Proteins of the adult male Drosophila melanogaster gut, uninfected (1 to 520 of 4688)

Whole intestines were dissected from adult male fruit flies fed sucrose only, without the pathogen, and 30 guts were pooled per sample. These guts serve as the uninfected reference in a study of why female flies are more susceptible than males to oral infection with the insect pathogen Pseudomonas entomophila.

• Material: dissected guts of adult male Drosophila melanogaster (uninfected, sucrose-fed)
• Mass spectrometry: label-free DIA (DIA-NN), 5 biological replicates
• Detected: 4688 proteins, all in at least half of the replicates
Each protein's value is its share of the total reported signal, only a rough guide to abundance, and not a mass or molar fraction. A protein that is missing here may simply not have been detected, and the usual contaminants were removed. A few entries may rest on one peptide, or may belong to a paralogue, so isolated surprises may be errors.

Rank	Gene	Protein name	Share (%)
1	Act42A/Act79B/Act5C/…	Actin-42A	1.9
2	His2Av/His2A	Histone H2A.v	1.7
3	Pebp1	LP12095p	1.5
4	eEF1alpha2/eEF1alpha1	Elongation factor 1-alpha 2	1.4
5	Act79B/Act5C/Act57B/…	Actin, larval muscle	1.4
6	sesB	ADP,ATP carrier protein	1.2
7	His2B	Histone H2B	1.1
8	His3.3A/His3.3B/His3	Histone H3.3A	1.1
9	fabp	Fatty acid binding protein, isoform C	1
10	Mal-A6	Alpha-glucosidase	1
11	Mal-A1	Maltase A1	0.99
12	Idh	Isocitrate dehydrogenase	0.77
13	His4	Histone H4	0.69
14	blw	ATP synthase subunit alpha, mitochondrial	0.66
15	tobi	RE74917p	0.64
16	RpL23	Large ribosomal subunit protein uL14	0.63
17	CG15347-RB	LP18071p	0.62
18	Act57B	Actin-57B	0.57
19	RpS25	Small ribosomal subunit protein eS25	0.56
20	Dmel\CG3609	Trans-1,2-dihydrobenzene-1,2-diol dehydrogenase	0.54
21	CT14230	DUF753 domain-containing protein	0.51
22	RpL4	Large ribosomal subunit protein uL4	0.5
23	RpS23	Small ribosomal subunit protein uS12	0.49
24	RpS14a/RpS14b	Small ribosomal subunit protein uS11A	0.48
25	Cs1	Probable citrate synthase, mitochondrial	0.47
26	RpL12	60S ribosomal protein L12	0.46
27	RpS6	Small ribosomal subunit protein eS6	0.45
28	P5CS	Delta-1-pyrroline-5-carboxylate synthase	0.43
29	ATPsynbeta	ATP synthase subunit beta, mitochondrial	0.4
30	Mpcp1	Phosphate carrier protein, mitochondrial	0.39
31	Mlp60A	Muscle LIM protein 1	0.37
32	RpL7A	Large ribosomal subunit protein eL8	0.37
33	porin	Voltage-dependent anion-selective channel	0.36
34	RpL13A	Large ribosomal subunit protein uL13	0.36
35	GstD1	Glutathione S-transferase D1	0.36
36	RpL39	Large ribosomal subunit protein eL39	0.36
37	Mhc	Myosin heavy chain, muscle	0.35
38	RpL10	Large ribosomal subunit protein uL16	0.35
39	Mal-A7	Alpha-glucosidase	0.35
40	RpL13	Large ribosomal subunit protein eL13	0.34
41	RpL31	Large ribosomal subunit protein eL31	0.34
42	Cat	Catalase	0.33
43	RpS9	Small ribosomal subunit protein uS4	0.33
44	Dmel\CG5399	GH25158p	0.33
45	RpL14	Large ribosomal subunit protein eL14	0.33
46	RpL27A	Large ribosomal subunit protein uL15	0.33
47	ATPsynG	ATP synthase subunit	0.33
48	RpS5a/RpS5b	Small ribosomal subunit protein uS7A	0.32
49	Ar1	Aldo-keto reductase 1B	0.32
50	RpL9	Large ribosomal subunit protein uL6	0.32
51	RpS7	Small ribosomal subunit protein eS7	0.31
52	ATPsynF	Putative ATP synthase subunit f, mitochondrial	0.31
53	Adh	Alcohol dehydrogenase	0.31
54	Vha26	V-type proton ATPase subunit E	0.3
55	RpL26	GEO07453p1	0.29
56	RpL7	Large ribosomal subunit protein uL30	0.29
57	Gapdh1/Gapdh2	Glyceraldehyde-3-phosphate dehydrogenase 1	0.29
58	14-3-3zeta	14-3-3 protein zeta	0.29
59	RpL8	Large ribosomal subunit protein uL2	0.28
60	Cyt-c-p	Cytochrome c-2	0.28
61	Hsp83	Heat shock protein 83	0.28
62	eEF1alpha1	Elongation factor 1-alpha 1	0.27
63	ATPsyngamma	ATP synthase subunit gamma, mitochondrial	0.27
64	Vha13	V-type proton ATPase subunit G	0.27
65	RpL3	Large ribosomal subunit protein uL3	0.27
66	RpL18	Large ribosomal subunit protein eL18	0.27
67	RpL35A	60S ribosomal protein L35a	0.26
68	COX4	Cytochrome c oxidase subunit 4	0.26
69	RpL6	60S ribosomal protein L6	0.26
70	RpL18A	Large ribosomal subunit protein eL20	0.26
71	RpL34a	60S ribosomal protein L34	0.25
72	RpS27A/RpL40	Ubiquitin-ribosomal protein eS31 fusion protein	0.25
73	AOX1	Aldehyde oxidase 1	0.25
74	Dmel\CG31198	Aminopeptidase	0.25
75	RpL28	Large ribosomal subunit protein eL28	0.25
76	RpL38	Large ribosomal subunit protein eL38	0.25
77	RpS4	Small ribosomal subunit protein eS4	0.25
78	Tkt	transketolase	0.25
79	RpL10Ab	Large ribosomal subunit protein uL1	0.24
80	Dmel\CG13492	DUF753 domain-containing protein	0.24
81	Vha68-2	V-type proton ATPase catalytic subunit A isoform 2	0.24
82	betaTub60D/betaTub85D/betaTub56D	Tubulin beta-3 chain	0.24
83	RpS13	Small ribosomal subunit protein uS15	0.23
84	awd	Nucleoside diphosphate kinase	0.23
85	RpL23A	FI01658p	0.23
86	PHGPx	Glutathione peroxidase	0.23
87	RpL27	60S ribosomal protein L27	0.22
88	mdcds_23070	Uncharacterized protein	0.22
89	RpS19a	Small ribosomal subunit protein eS19A	0.22
90	RpL32	Large ribosomal subunit protein eL32	0.22
91	RpS2	Small ribosomal subunit protein uS5	0.22
92	Gapdh2	Glyceraldehyde-3-phosphate dehydrogenase 2	0.22
93	CG5839	Aminopeptidase	0.21
94	RpL11	Large ribosomal subunit protein uL5	0.21
95	Argk1	Arginine kinase 1	0.21
96	LManVI	Alpha-mannosidase	0.21
97	trol	Terribly reduced optic lobes, isoform AT	0.21
98	eEF2	Eukaryotic translation elongation factor 2	0.21
99	Dmel\CG4377	GH06474p	0.2
100	RpS15Aa	Small ribosomal subunit protein uS8A	0.2
101	RpL17	Large ribosomal subunit protein uL22	0.2
102	RpL15	Large ribosomal subunit protein eL15	0.2
103	RpS3A	Small ribosomal subunit protein eS1	0.19
104	RpS30	Ribosomal protein S30, isoform A	0.19
105	alphaTub84B/alphaTub85E	Tubulin alpha-1 chain	0.19
106	RpL35	60S ribosomal protein L35	0.18
107	speck	Arylalkylamine N-acetyltransferase 1	0.18
108	RpS18	Small ribosomal subunit protein uS13	0.18
109	kappaTry	KappaTry	0.18
110	RpS8	Small ribosomal subunit protein eS8	0.18
111	ND-51	NADH dehydrogenase [ubiquinone] flavoprotein 1, mitochondrial	0.18
112	RpL30	60S ribosomal protein L30	0.18
113	RpS16	Small ribosomal subunit protein uS9	0.18
114	up	Troponin T, skeletal muscle	0.17
115	CNBP	CCHC-type zinc finger nucleic acid binding protein	0.17
116	Vha55	V-type proton ATPase subunit B	0.17
117	Dmel\CG5506	LP12049p	0.17
118	Mal-A3	Maltase A3	0.17
119	RpS3	Small ribosomal subunit protein uS3	0.16
120	RpL21	60S ribosomal protein L21	0.16
121	cype	Cyclope, isoform A	0.16
122	Mpcp2	Phosphate carrier protein, mitochondrial	0.16
123	RpL5	Large ribosomal subunit protein uL18	0.16
124	Dip-B	Dipeptidase B, isoform A	0.16
125	tsr	Cofilin/actin-depolymerizing factor homolog	0.15
126	Cyp1	Peptidyl-prolyl cis-trans isomerase	0.15
127	RpL22	Large ribosomal subunit protein eL22	0.15
128	fiz	Fezzik, isoform A	0.15
129	Vha36-1	V-type proton ATPase subunit D 1	0.15
130	RFeSP	Cytochrome b-c1 complex subunit Rieske, mitochondrial	0.15
131	RpL24	Large ribosomal subunit protein eL24	0.15
132	RpS24	40S ribosomal protein S24	0.15
133	CG8775	glutamyl aminopeptidase	0.15
134	Mdh2	Malate dehydrogenase, mitochondrial	0.15
135	GstD8	Glutathione S transferase D8	0.14
136	mt:CoII	Cytochrome c oxidase subunit 2	0.14
137	Hsp60A/Hsp60C	Heat shock protein 60A	0.14
138	Mcad	Medium-chain specific acyl-CoA dehydrogenase, mitochondrial	0.14
139	smp-30	Regucalcin	0.14
140	RpL36	Large ribosomal subunit protein eL36	0.14
141	RpS11	Small ribosomal subunit protein uS17	0.14
142	betaTry	Trypsin beta	0.14
143	UQCR-Q	Cytochrome b-c1 complex subunit 8	0.14
144	Hsc70-4	Heat shock 70 kDa protein cognate 4	0.13
145	Cyp28d1	Probable cytochrome P450 28d1	0.13
146	Jon65Aiv	Jonah 65Aiv	0.13
147	Srg2	GH19118p	0.13
148	Atpalpha	Sodium/potassium-transporting ATPase subunit alpha	0.13
149	RpS10b	Small ribosomal subunit protein eS10B	0.13
150	ERp60	Protein disulfide-isomerase	0.13
151	Myo61F	Unconventional myosin IC	0.13
152	Had1	Beta hydroxy acid dehydrogenase 1, isoform A	0.13
153	Cyp6a2/Cyp6a23/Cyp6a20	Cytochrome P450 6a2	0.13
154	muc	Dihydrolipoyllysine-residue acetyltransferase component of pyruvate dehydrogenase complex, mitochondrial	0.13
155	RpLP0	Large ribosomal subunit protein uL10	0.13
156	CT9987	GH07301p	0.13
157	RpL19	Large ribosomal subunit protein eL19	0.12
158	Treh	Trehalase	0.12
159	Sec61beta	Protein transport protein Sec61 subunit beta	0.12
160	RpS20	Small ribosomal subunit protein uS10	0.12
161	wal	Electron transfer flavoprotein subunit alpha	0.12
162	EG:BACR7A4.14	EG:BACR7A4.14 protein	0.12
163	wupA	Troponin I	0.12
164	Gdh	Glutamate dehydrogenase, mitochondrial	0.12
165	mAcon1	Aconitate hydratase, mitochondrial	0.12
166	LManV	Alpha-mannosidase	0.12
167	eIF4A	Eukaryotic initiation factor 4A	0.12
168	Mtpbeta	acetyl-CoA C-acyltransferase	0.12
169	GstE6	Glutathione S transferase E6	0.12
170	Aldh	Aldehyde dehydrogenase	0.12
171	UQCR-C2	AT02348p	0.12
172	AOX3	Aldehyde oxidase 3, isoform A	0.12
173	Cyp6d5	Probable cytochrome P450 6d5	0.12
174	Gdi	Rab GDP dissociation inhibitor	0.12
175	mesh	Protein mesh	0.12
176	RpS28b	Small ribosomal subunit protein eS28	0.12
177	Pgd	6-phosphogluconate dehydrogenase, decarboxylating	0.11
178	RpS17	Small ribosomal subunit protein eS17	0.11
179	D2hgdh	D-2-hydroxyglutarate dehydrogenase, mitochondrial	0.11
180	ALT	Alanine transaminase	0.11
181	Col4a1	Collagen alpha-1(IV) chain	0.11
182	ETFB	Electron transfer flavoprotein subunit beta	0.11
183	Mal-A2	Maltase A2	0.11
184	Tm2/Tm1	Tropomyosin-2	0.11
185	His1	Histone H1	0.11
186	ATPsynD	ATP synthase subunit d, mitochondrial	0.11
187	Mal-A8	Alpha-glucosidase	0.11
188	Eno	Enolase	0.11
189	Gp93	Heat shock protein 83	0.11
190	mt:Cyt-b	Cytochrome b	0.11
191	SERCA	Calcium-transporting ATPase sarcoplasmic/endoplasmic reticulum type	0.11
192	ATPsynE	ATP synthase subunit e, mitochondrial	0.11
193	apolpp	Apolipophorins	0.11
194	Echs1	Enoyl-CoA hydratase, short chain 1, isoform A	0.1
195	GstE9	Glutathione S transferase E9	0.1
196	Tm1	Tropomyosin-1, isoforms 33/34	0.1
197	Hsc70-3	Endoplasmic reticulum chaperone BiP	0.1
198	Mlc2	Myosin regulatory light chain 2	0.1
199	Dmel\CG3987	GH09123p	0.1
200	Tsp42Ed	Tetraspanin	0.1
201	FOHSDR	GH01837p	0.1
202	RhoGDI	Rho GDP-dissociation inhibitor 3	0.1
203	anon-WO0153538.36	Acetyl-CoA hydrolase	0.1
204	sphe	trypsin	0.1
205	Mfe2	Peroxisomal multifunctional enzyme type 2	0.1
206	CG32780	Oligopeptide transporter 1	0.1
207	Dmel\CG1907	Mitochondrial 2-oxoglutarate/malate carrier protein	0.099
208	Pyk	Pyruvate kinase	0.099
209	ATPsynB	ATP synthase subunit b, mitochondrial	0.099
210	Mdh1	Malate dehydrogenase	0.098
211	Prm	Paramyosin, long form	0.098
212	RpS29	Small ribosomal subunit protein uS14	0.098
213	Moe	Moesin/ezrin/radixin homolog 1	0.096
214	RpL29	Large ribosomal subunit protein eL29	0.095
215	Bsg	Basigin, isoform G	0.094
216	PCB	Pyruvate carboxylase	0.094
217	Eip55E	Cystathionine gamma-lyase	0.094
218	capt	Adenylyl cyclase-associated protein	0.094
219	Prx2	Peroxiredoxin 2	0.094
220	Vha68-1/Vha68-2	V-type proton ATPase catalytic subunit A isoform 1	0.094
221	Got1	Glutamate oxaloacetate transaminase 1, isoform B	0.093
222	UK114	RutC family protein UK114	0.092
223	Hsp68/Hsc70-2/Hsc70-4/…	Heat shock protein 68	0.091
224	l(2)efl	Protein lethal(2)essential for life	0.091
225	Fer2LCH	Ferritin	0.09
226	GH07925p	Short/branched chain specific acyl-CoA dehydrogenase, mitochondrial	0.088
227	Calr	Calreticulin	0.088
228	ND-B17	NADH dehydrogenase [ubiquinone] 1 beta subcomplex subunit 6	0.087
229	RpL37A	Large ribosomal subunit protein eL43	0.086
230	RpL37-1	Large ribosomal subunit protein eL37A	0.086
231	E3	Dihydrolipoyl dehydrogenase	0.085
232	nrv1	Sodium/potassium-transporting ATPase subunit beta-1	0.085
233	Dmel\CG4653	Peptidase S1 domain-containing protein	0.084
234	Ance	Angiotensin-converting enzyme	0.084
235	RpL36A	IP17351p	0.083
236	Dmel\CG10472	RE65433p	0.083
237	Rho1	Ras-like GTP-binding protein Rho1	0.083
238	Ak2	Adenylate kinase 2	0.083
239	Cyp6a14/Cyp6g1	Probable cytochrome P450 6a14	0.082
240	sea	Citrate transport protein	0.082
241	Rack1	Small ribosomal subunit protein RACK1	0.082
242	Pdxk	Pyridoxal kinase	0.081
243	B52	Serine-arginine protein 55	0.081
244	Pdi	Protein disulfide-isomerase	0.08
245	lost	LD30155p	0.08
246	regucalcin	Regucalcin, isoform D	0.08
247	Trxr1	Thioredoxin reductase 1, mitochondrial	0.08
248	Ald1	Fructose-bisphosphate aldolase	0.079
249	Taldo	Probable transaldolase	0.079
250	Cyt-c1	Cytochrome c1, isoform A	0.078
251	ATPsynO	ATP synthase subunit O, mitochondrial	0.078
252	Past1	AT21416p	0.078
253	RpS27	40S ribosomal protein S27	0.078
254	Vha16-1	V-type proton ATPase 16 kDa proteolipid subunit c	0.077
255	Tudor-SN	Staphylococcal nuclease domain-containing protein 1	0.077
256	sta	Small ribosomal subunit protein uS2	0.077
257	eEF1gamma	Elongation factor 1-gamma	0.076
258	CtsB	Cathepsin B1, isoform A	0.076
259	Rtnl1	Reticulon-like protein	0.076
260	LManIII	Alpha-mannosidase	0.076
261	Dmel\CG5958	MIP26555p1	0.076
262	Rab1	FI01544p	0.076
263	VhaSFD	V-type proton ATPase subunit H	0.075
264	Arf1	ADP-ribosylation factor 1	0.074
265	alphaTry	Trypsin alpha	0.074
266	Jwa	PRA1 family protein	0.074
267	Acox3	Acyl-coenzyme A oxidase	0.073
268	Dmel\CG9673	trypsin	0.072
269	SdhB	Succinate dehydrogenase [ubiquinone] iron-sulfur subunit, mitochondrial	0.072
270	Idh3g	Isocitrate dehydrogenase (NAD(+)) 3 non-catalytic subunit gamma, isoform A	0.072
271	Rpt6/Rpt2	26S proteasome regulatory subunit 8	0.072
272	Rab3	Ras-related protein Rab-3	0.071
273	Rab11	Rab11	0.071
274	Rab10	LD39986p	0.07
275	Tsf1	Transferrin	0.07
276	CG12562	Aldose 1-epimerase	0.07
277	Vha100-2	V-type proton ATPase subunit a	0.07
278	Vha44	V-type proton ATPase subunit C	0.07
279	ND-B16.6	NADH dehydrogenase [ubiquinone] 1 alpha subcomplex subunit 13	0.07
280	Mgstl	Glutathione transferase	0.069
281	NTPase	NTPase, isoform F	0.069
282	Dmel\CG1532	Uncharacterized protein, isoform A	0.069
283	Dmel\CG10467	Aldose 1-epimerase	0.069
284	chic	Profilin	0.067
285	Gss2	Glutathione synthetase	0.067
286	Sec61alpha	DSec61alpha	0.067
287	CG3884-RB	IP19903p	0.067
288	Cyp12a4	Probable cytochrome P450 12a4, mitochondrial	0.066
289	CT33083	IP11925p	0.066
290	Dmel\CG8773	Aminopeptidase	0.065
291	MtnA	Metallothionein-1	0.065
292	Amyrel/Amy-p/Amy-d	Alpha-amylase-related protein	0.065
293	Dmel\CG18547	IP11040p	0.065
294	14-3-3epsilon	14-3-3 protein epsilon	0.064
295	Mipp1	Multiple inositol polyphosphate phosphatase 1	0.063
296	Dmel\CG11961	FXNA-like protease	0.063
297	beta-Spec	Spectrin beta chain	0.063
298	CG12726	FI16963p1	0.062
299	ND-39	NADH dehydrogenase (Ubiquinone) 39 kDa subunit, isoform A	0.062
300	alpha-KGDHC	Dihydrolipoyllysine-residue succinyltransferase component of 2-oxoglutarate dehydrogenase complex, mitochondrial	0.062
301	Dmel\CG13220	GEO09659p1	0.062
302	Jheh3	Epoxide hydrolase	0.062
303	Ugt302C1	GM04645p	0.062
304	vkg	Viking, isoform A	0.061
305	UQCR-C1	Mitochondrial-processing peptidase subunit beta	0.061
306	Amy-p/Amy-d	Alpha-amylase A	0.061
307	Tppl	Trehalose 6-phosphate phosphatase	0.061
308	Swim	RE01730p	0.061
309	Dmel\CG11309	LD40450p	0.061
310	Acsl	Acyl-CoA synthetase long-chain, isoform J	0.061
311	Acaa	HL08109p	0.06
312	Picot	Putative inorganic phosphate cotransporter	0.059
313	Fer1HCH	Ferritin	0.059
314	LManII	Alpha-mannosidase	0.059
315	Cyp9f2	Probable cytochrome P450 9f2	0.058
316	Ogdh	Oxoglutarate dehydrogenase (succinyl-transferring)	0.058
317	Ugt37D1	FI03416p	0.058
318	Fatp1	Fatty acid transport protein 1, isoform F	0.058
319	Nap1	LD21576p	0.058
320	Dmel\CG33127	IP10114p	0.057
321	Phgdh	GH03305p	0.057
322	Sod1	Superoxide dismutase [Cu-Zn]	0.057
323	Dmel\CG9331	Glyoxylate reductase/hydroxypyruvate reductase	0.057
324	Tpi	Triosephosphate isomerase	0.057
325	Mrgn1	RING-type E3 ubiquitin transferase	0.057
326	RpS26	Small ribosomal subunit protein eS26	0.056
327	Dmel\CG14120	DNA/RNA non-specific endonuclease domain-containing protein	0.056
328	Irp-1A	Cytoplasmic aconitate hydratase	0.056
329	RpS15	40S ribosomal protein S15	0.056
330	Chd64	Transgelin	0.056
331	Got2	Aspartate aminotransferase	0.056
332	Gpdh1	Glycerol-3-phosphate dehydrogenase [NAD(+)], cytoplasmic	0.056
333	Aldh-III	Aldehyde dehydrogenase type III, isoform Q	0.056
334	roh	Reduction of Rh1, isoform A	0.055
335	GstD9	Glutathione S transferase D9, isoform A	0.055
336	Gs1	Glutamine synthetase 1, mitochondrial	0.055
337	ScsbetaA	Succinate--CoA ligase	0.055
338	Idh3a	Probable isocitrate dehydrogenase [NAD] subunit alpha, mitochondrial	0.055
339	Kr-h2	Krueppel homolog 2	0.055
340	Jon65Aiii	Uncharacterized protein, isoform A	0.055
341	Sodh-1	Sorbitol dehydrogenase	0.054
342	twr	Signal peptidase complex catalytic subunit SEC11	0.054
343	ND-B17.2	NADH dehydrogenase [ubiquinone] 1 alpha subcomplex subunit 12	0.054
344	Vps2	RH72336p	0.054
345	CG13665	CHK domain-containing protein	0.053
346	Dip-C	Dipeptidase C, isoform A	0.053
347	GstE3	FI01423p	0.053
348	ND-B12	NADH dehydrogenase [ubiquinone] 1 beta subcomplex subunit 3	0.053
349	GstE7	Glutathione S transferase E7	0.053
350	FASN1	Fatty acid synthase 1, isoform C	0.052
351	Fum1	Fumarate hydratase	0.052
352	Tspo	GH02075p	0.052
353	Dmel\CG2852	Peptidyl-prolyl cis-trans isomerase	0.052
354	bic	Transcription factor BTF3	0.052
355	Hrb27C	Heterogeneous nuclear ribonucleoprotein 27C	0.051
356	Dmel\CG1213	GH17672p	0.051
357	Gal	Beta-galactosidase	0.051
358	Dmel\CG10911	RE12410p	0.051
359	scu	3-hydroxyacyl-CoA dehydrogenase type-2	0.051
360	Cyp6a23	Probable cytochrome P450 6a23	0.051
361	mAcon2	Aconitate hydratase, mitochondrial	0.05
362	eEF5	Eukaryotic translation initiation factor 5A	0.05
363	cg7461	Very long-chain specific acyl-CoA dehydrogenase, mitochondrial	0.05
364	BP1015	DUF753 domain-containing protein	0.05
365	Mitofilin	MICOS complex subunit Mic60	0.05
366	Pdha	Pyruvate dehydrogenase E1 component subunit alpha	0.049
367	GC1	Glutamate carrier 1, isoform A	0.049
368	Dmel\CG17597	Sterol carrier protein 2	0.049
369	Sod2	Superoxide dismutase [Mn], mitochondrial	0.049
370	Prx3	Thioredoxin-dependent peroxide reductase, mitochondrial	0.049
371	Dmel\CG6484	GH21490p	0.049
372	anon-38C.22	Uncharacterized protein, isoform A	0.049
373	Ar3	BcDNA.GH10614	0.049
374	Gclm	GCS light chain	0.049
375	CG5364	Dolichyl-diphosphooligosaccharide--protein glycosyltransferase subunit 1	0.049
376	SsRbeta	Translocon-associated protein subunit beta	0.049
377	anon-WO0140519.63	RH58587p	0.048
378	Dmel\CG11151	GEO07753p1	0.048
379	Dmel\CG13321	RE03883p	0.048
380	Gale	UDP-glucose 4-epimerase	0.048
381	Dp1	Dodeca-satellite-binding protein 1, isoform A	0.048
382	CG9332	Glyoxylate reductase/hydroxypyruvate reductase	0.048
383	Men-b	Malic enzyme	0.048
384	Agpat4	1-Acylglycerol-3-phosphate O-acyltransferase 4, isoform A	0.048
385	AnxB9	Annexin B9	0.048
386	colt	Congested-like trachea protein	0.047
387	Fim	FI19014p1	0.047
388	GS	Glutamate synthase (NADH)	0.047
389	Dmel\CG8128	FI03680p	0.047
390	eIF2alpha	Eukaryotic translation initiation factor 2 subunit 1	0.047
391	Syb	Synaptobrevin	0.047
392	Ak3	GTP:AMP phosphotransferase, mitochondrial	0.046
393	mt:ND1	NADH-ubiquinone oxidoreductase chain 1	0.046
394	Sccpdh2	RH49330p	0.046
395	Dmel\CG16749	RE08710p	0.046
396	CG17338	Multidrug resistance protein 5, isoform E	0.046
397	Dmel\CG17109	N-acyl-aliphatic-L-amino acid amidohydrolase	0.045
398	yps	LD37574p	0.045
399	TRAM	Translocating chain-associated membrane protein	0.045
400	ClpX	Caseinolytic protease chaperone subunit, isoform C	0.045
401	Ldsdh1	Short-chain dehydrogenase/reductase 3	0.045
402	sqd	RNA-binding protein squid	0.045
403	Phb2	Prohibitin	0.045
404	Ppn	Papilin	0.044
405	meep	Meep	0.044
406	Dmel\CG31086	Uncharacterized protein, isoform A	0.044
407	ReepB	Receptor expression-enhancing protein	0.044
408	Acbp5	Acyl-CoA binding protein 5	0.044
409	ox	Cytochrome b-c1 complex subunit 9	0.044
410	SdhA	Succinate dehydrogenase [ubiquinone] flavoprotein subunit, mitochondrial	0.044
411	HmgD/HmgZ	High mobility group protein D	0.044
412	Dmel\CG9380	MIP09469p	0.044
413	Dmel\CG12171	RE01652p	0.044
414	alpha-Spec	Spectrin alpha chain	0.044
415	Gs2	Glutamine synthetase 2 cytoplasmic	0.044
416	Dmel\CG5254	EG:BACR19J1.2 protein	0.044
417	RpLP1	Large ribosomal subunit protein P1	0.043
418	Spn28F	Serpin 28F	0.043
419	kcc	Kazachoc, isoform G	0.043
420	betaTub85D/betaTub56D	Tubulin beta-2 chain	0.043
421	Dmel\CG6178	Luciferin 4-monooxygenase	0.043
422	Cyt-c-d/Cyt-c-p	Cytochrome c-1	0.043
423	Dmel\CG13315	GEO09635p1	0.042
424	Prosalpha7	Proteasome subunit alpha type-3	0.042
425	Mf	Mf5 protein	0.042
426	Gip	Putative hydroxypyruvate isomerase	0.042
427	cathD	Cathepsin D	0.042
428	SdhC	Succinate dehydrogenase cytochrome b560 subunit, mitochondrial	0.042
429	CG9480	Uncharacterized protein, isoform B	0.041
430	Jheh1	Epoxide hydrolase	0.041
431	Cyt-c1L	Cytochrome c1, heme protein, mitochondrial	0.041
432	VhaAC39-1	V-type proton ATPase subunit d 1	0.041
433	AspRS	Aspartate--tRNA ligase, cytoplasmic	0.041
434	Droj2	DnaJ-like-2, isoform A	0.041
435	rush	Pleckstrin homology domain-containing family F member 1 homolog	0.041
436	Cpr	NADPH--cytochrome P450 reductase	0.041
437	MRP	Multidrug-Resistance like protein 1, isoform I	0.041
438	sls	Titin	0.041
439	Dmel\CG10116	Lipase domain-containing protein	0.041
440	grsm	Granny smith, isoform F	0.041
441	zip	Myosin heavy chain, non-muscle	0.041
442	TpnC47D/TpnC73F	Troponin C, isoform 2	0.041
443	pepCG10602	Leukotriene A(4) hydrolase	0.04
444	Chmp1	Charged multivesicular body protein 1, isoform A	0.04
445	Cnx14D	Calnexin 99A, isoform A	0.04
446	PIP4K	Phosphatidylinositol 5-phosphate 4-kinase, isoform A	0.04
447	Cyt-b5	Cytochrome b5	0.04
448	Jasper	JIL-1 anchoring and stabilizing protein, isoform A	0.04
449	CHOp24	CHOp24, isoform A	0.04
450	BcDNA:RE30174	CG16985 protein	0.039
451	cPges	Cytosolic Prostaglandin E synthase	0.039
452	Cyp9b2	Cytochrome P450 9b2	0.039
453	Vha100-5	V-type proton ATPase subunit a	0.039
454	Agpat3	1-Acylglycerol-3-phosphate O-acyltransferase 3, isoform E	0.039
455	Pgi	Glucose-6-phosphate isomerase	0.039
456	Dmel\CG8774	Aminopeptidase	0.038
457	Glyp	Glycogen phosphorylase	0.038
458	Dmel\CG3566	Cytochrome b5	0.038
459	Dmel\CG6726	N-acyl-aliphatic-L-amino acid amidohydrolase	0.038
460	CG13657	IP12282p	0.038
461	Gabat	(S)-3-amino-2-methylpropionate transaminase	0.038
462	Dmel\CG9498	FI04444p	0.038
463	ringer	Tubulin polymerization-promoting protein homolog	0.038
464	Coprox	Oxygen-dependent coproporphyrinogen-III oxidase	0.037
465	Mp20	Muscle-specific protein 20	0.037
466	Pgk	Phosphoglycerate kinase	0.037
467	Mtpalpha	Enoyl-CoA hydratase	0.037
468	Rpt2	26S proteasome regulatory subunit 4	0.037
469	eIF4H1	Eukaryotic translation initiation factor 4H	0.037
470	Mlc1	Myosin light chain alkali	0.037
471	Tctp	Translationally-controlled tumor protein homolog	0.037
472	Prosalpha3	Proteasome subunit alpha type-4	0.037
473	Idh3b	Isocitric dehydrogenase subunit beta	0.037
474	Dmel\CG7231	Uncharacterized protein, isoform E	0.037
475	Ran	GTP-binding nuclear protein Ran	0.036
476	eIF3c	Eukaryotic translation initiation factor 3 subunit C	0.036
477	c(3)G	Crossover suppressor on 3 of Gowen	0.036
478	Ugt37A3	UDP-glycosyltransferase family 37 member A3	0.036
479	LamC	Lamin-C	0.036
480	GCS2alpha	Glucosidase II subunit alpha	0.036
481	Cyp6g1	Cytochrome P450 6g1	0.036
482	Hsc70-5	Heat shock 70 kDa protein cognate 5	0.036
483	ATPsyndelta	ATP synthase, delta subunit, isoform A	0.035
484	CK01296	Translocon-associated protein subunit gamma	0.035
485	Clic	Chloride intracellular channel Clic	0.035
486	eIF3a	Eukaryotic translation initiation factor 3 subunit A	0.035
487	GstS1	Glutathione S-transferase S1	0.035
488	hts	Protein hu-li tai shao	0.035
489	ome	Venom dipeptidyl peptidase 4	0.035
490	kst	Karst, isoform E	0.035
491	Dmel\CG3739	Serine protease K12H4.7	0.035
492	BEST:CK00496	Uncharacterized protein, isoform A	0.035
493	Nacalpha	Nascent polypeptide-associated complex subunit alpha	0.035
494	ND-MLRQ	GEO09626p1	0.035
495	Tsp2A	Tetraspanin-2A	0.035
496	Dmel\CG8562	FI02848p	0.034
497	wdb	Widerborst, isoform H	0.034
498	Nurf-38	Inorganic pyrophosphatase	0.034
499	Fdh	Alcohol dehydrogenase class-3	0.034
500	GstO3	Glutathione S transferase O3	0.034
501	Tapdelta	Translocon-associated protein subunit delta	0.034
502	Pglym78	Phosphoglycerate mutase	0.034
503	veil	5'-nucleotidase	0.034
504	vig	LD07162p	0.034
505	Dmel\CG31087	Uncharacterized protein, isoform A	0.034
506	Vps4	Vesicle-fusing ATPase	0.034
507	schlank	LD18904p	0.034
508	Prosbeta7	Proteasome subunit beta type-4	0.034
509	Dmel\CG1941	Acyltransferase	0.034
510	Gbeta13F	Guanine nucleotide-binding protein subunit beta-1	0.034
511	Myo31DF	Unconventional myosin ID	0.034
512	Oatp33Ea	Solute carrier organic anion transporter family member	0.034
513	Ahcy	Adenosylhomocysteinase	0.034
514	CG17896	Probable methylmalonate-semialdehyde/malonate-semialdehyde dehydrogenase [acylating], mitochondrial	0.034
515	Dmel\CG5355	Prolyl endopeptidase	0.033
516	Tsp42Eb	Tetraspanin	0.033
517	etaTry	Trypsin eta	0.033
518	l(1)G0320	Translocon-associated protein subunit alpha	0.033
519	ND-B22	NADH dehydrogenase [ubiquinone] 1 beta subcomplex subunit 9	0.033
520	ninaD	FI02050p	0.033

Alongside actin, histones and ribosomal proteins, the most abundant proteins include brush-border alpha-glucosidases (Mal-A1, Mal-A6, Mal-A7) and a fatty acid binding protein, which fit an absorptive midgut epithelium. Muscle myosin heavy chain and Muscle LIM protein 1 come from the visceral muscle that surrounds the gut.